# Serum metabolites in MDA-MB-231 xenograft-bearing nude mice treated with doxorubicin versus untreated

Female BALB/c nude mice with subcutaneous MDA-MB-231 triple-negative breast cancer xenografts received doxorubicin at 1 mg/kg intraperitoneally once a week for two weeks. Untreated tumor-bearing mice served as controls. Doxorubicin is an anthracycline that intercalates into DNA and poisons topoisomerase II. Serum was profiled by untargeted reversed-phase LC-MS in positive mode.

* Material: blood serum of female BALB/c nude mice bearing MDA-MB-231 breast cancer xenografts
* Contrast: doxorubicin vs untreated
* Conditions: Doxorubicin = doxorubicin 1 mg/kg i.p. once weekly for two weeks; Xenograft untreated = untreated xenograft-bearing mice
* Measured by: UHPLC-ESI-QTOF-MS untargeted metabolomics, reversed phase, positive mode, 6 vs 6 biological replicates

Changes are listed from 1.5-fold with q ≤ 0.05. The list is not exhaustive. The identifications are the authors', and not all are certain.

Of 90 compounds tested, 2 were higher and none lower in “Doxorubicin” than in “Xenograft untreated”.

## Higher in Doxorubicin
Ornithine: 2.8-fold, 6/6 agree; Saccharopine: 1.5-fold, 6/6 agree.

Two annotated metabolites rose: ornithine, an intermediate of the urea cycle, and saccharopine, an intermediate of lysine breakdown.